Lung metabolites of obese db/db versus lean C57BL/6J mice in room air, positive mode

Female db/db mice, which lack a functional leptin receptor and are obese and diabetic, were compared with wild-type C57BL/6J mice of the same age and sex. Both groups breathed room air for 3 hours in exposure chambers and were sampled 24 hours later. Lungs were perfused with saline to remove blood before untargeted metabolomics.

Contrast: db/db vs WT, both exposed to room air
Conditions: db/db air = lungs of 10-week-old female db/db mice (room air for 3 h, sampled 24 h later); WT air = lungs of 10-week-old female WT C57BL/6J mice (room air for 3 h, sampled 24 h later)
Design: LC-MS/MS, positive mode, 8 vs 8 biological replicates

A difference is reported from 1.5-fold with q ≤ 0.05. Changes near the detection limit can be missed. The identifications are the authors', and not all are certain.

Of 98 compounds tested, 3 were higher and 5 lower in “db/db air” than in “WT air”.

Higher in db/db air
IMP: 1.7-fold, 8/8 agree; LPC 18:0: 1.6-fold, 8/8 agree; LPC 18:1: 1.5-fold, 8/8 agree.

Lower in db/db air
Deoxycarnitine: 2-fold, 8/8 agree; Ophthalmic acid: 2-fold, 8/8 agree; gamma-Glutamylglutamic acid: 1.8-fold, 8/8 agree; Guanosine: 1.7-fold, 8/8 agree; CAR 3:0: 1.6-fold, 8/8 agree.

Ophthalmic acid and gamma-glutamylglutamic acid, both tied to glutathione synthesis, are about 2-fold lower in db/db lungs. Deoxycarnitine, the precursor of carnitine, is also lower. IMP and the saturated and monounsaturated lysophosphatidylcholines LPC 18:0 and LPC 18:1 are higher.